**Effect of DTT on the proteome of PDGF-stimulated human dermal fibroblasts**

Human skin fibroblasts stimulated with platelet-derived growth factor (PDGF) were additionally treated with the reducing agent dithiothreitol (DTT), or not. Whole-cell lysates were compared by label-free SWATH proteomics. DTT disrupts disulfide bond formation in the endoplasmic reticulum, and PDGF activates MAPK and Akt signalling through its receptors.

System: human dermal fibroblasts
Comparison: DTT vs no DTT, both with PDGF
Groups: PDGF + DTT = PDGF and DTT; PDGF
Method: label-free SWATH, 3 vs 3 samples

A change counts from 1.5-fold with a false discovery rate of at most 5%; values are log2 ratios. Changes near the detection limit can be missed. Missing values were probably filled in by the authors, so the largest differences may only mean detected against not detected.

Of 2861 proteins compared, 1 was higher and 30 lower in “PDGF + DTT” than in “PDGF”.

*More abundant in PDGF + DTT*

| Gene | Protein id | Log2 fold change | Replicates agreeing |
| --- | --- | --- | --- |
| TIMP1 | P01033 | +1.0 | 3/3 |

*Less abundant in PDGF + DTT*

| Gene name | Protein id | Log2 fold change | Replicates agreeing |
| --- | --- | --- | --- |
| NUCB1 | Q02818 | -2.6 | 3/3 |
| TIMP3 | P35625 | -2.1 | 3/3 |
| CCN1 | O00622 | -2.0 | 3/3 |
| TNC | P24821 | -1.9 | 3/3 |
| LRP1 | Q07954 | -1.9 | 3/3 |
| FADS2 | O95864 | -1.9 | 3/3 |
| IGF2R | P11717 | -1.7 | 3/3 |
| CLCC1 | Q96S66 | -1.6 | 3/3 |
| FBLN1 | P23142 | -1.5 | 3/3 |
| COL6A2 | P12110 | -1.5 | 3/3 |
| CPD | O75976 | -1.5 | 3/3 |
| NOTCH2 | Q04721 | -1.4 | 3/3 |
| HEXB | P07686 | -1.4 | 3/3 |
| GLG1 | Q92896 | -1.4 | 3/3 |
| COL6A3 | P12111 | -1.2 | 3/3 |
| VASN | Q6EMK4 | -1.1 | 3/3 |
| SPARC | P09486 | -1.1 | 3/3 |
| LEMD2 | Q8NC56 | -1.1 | 3/3 |
| CEMIP | Q8WUJ3 | -1.1 | 3/3 |
| CD59 | P13987 | -1.0 | 3/3 |
| GPC1 | P35052 | -1.0 | 3/3 |
| FDFT1 | P37268 | -1.0 | 3/3 |
| LMAN1 | P49257 | -1.0 | 3/3 |
| COL18A1 | P39060 | -0.9 | 3/3 |
| LRRC59 | Q96AG4 | -0.9 | 3/3 |
| MFGE8 | Q08431 | -0.9 | 3/3 |
| IGFBP7 | Q16270 | -0.7 | 3/3 |
| PLXNB2 | O15031 | -0.7 | 3/3 |
| FAM3C | Q92520 | -0.6 | 3/3 |
| LAMC1 | P11047 | -0.6 | 3/3 |

Most changes are losses of disulfide-bonded secretory and membrane proteins, such as nucleobindin-1, TIMP3, CCN1, tenascin, LRP1, IGF2R, type VI and XVIII collagens and SPARC. Two ER-resident lipid-synthesis enzymes, FADS2 and squalene synthase (FDFT1), also fall. TIMP1 rises.